# SH3TC2 – SH3 domain and tetratricopeptide repeat-containing protein 2, Homo sapiens

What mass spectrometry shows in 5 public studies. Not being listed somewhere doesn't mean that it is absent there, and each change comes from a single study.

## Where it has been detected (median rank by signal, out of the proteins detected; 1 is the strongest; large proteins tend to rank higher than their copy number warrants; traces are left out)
• colon goblet cells [#160 of 6800 (1 study)]
• colon organoids [#340 of 7500 (1 study)]
• transplanted colon organoids [#470 of 4700 (1 study)]

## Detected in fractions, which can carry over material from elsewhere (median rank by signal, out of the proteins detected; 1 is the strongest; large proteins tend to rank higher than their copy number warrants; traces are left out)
• MDA-MB-231 cells, mitochondria [#280 of 2100 (1 study)]
• T47D cells, mitochondria [#520 of 2100 (1 study)]

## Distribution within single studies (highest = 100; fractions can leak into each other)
• HCC1937 cells 100, HCC1954 cells 49, HCC1569 cells 40, HCC70 cells 37, down to MCF7 cells 15
• SUM149PT cells 100, BT-20 cells 72, HCC1143 cells 58, HCC38 cells 17, down to T47D cells 9
• MDA-MB-231 cells mitochondria 100, T47D cells mitochondria 33, MCF-12F cells mitochondria 11

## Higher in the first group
• human PaTu-8902 pancreatic cancer cells | 500 nM brequinar (7 days) vs DMSO | 1.3× (n=3)
• human PaTu-8902 pancreatic cancer cells | 5 uM brequinar (7 days) vs DMSO | 1.5× (n=3)
• human UM-Chor1 chordoma cells expressing Cas9 | TBXT-inhibiting DARPin D4 vs control DARPin E3_5, both with IGFBP3 knockout | 1.6× (n=3)